## tmed7, Transmembrane emp24 domain-containing protein 7 in Danio rerio [F1RAM9]

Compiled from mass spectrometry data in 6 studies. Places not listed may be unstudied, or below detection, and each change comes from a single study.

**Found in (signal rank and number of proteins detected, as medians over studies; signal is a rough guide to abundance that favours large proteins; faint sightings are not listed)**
- PAC2 cells [#1000 of 6400 (1 study)]
- atrium [#1700 of 5300 (1 study)]
- ventricle [#1900 of 5000 (1 study)]
- embryo [#2000 of 3800 (1 study)]
- liver [#2700 of 5200 (1 study)]
- larval trunk [#3000 of 5700 (1 study)]
- sperm [#3200 of 4700 (1 study)]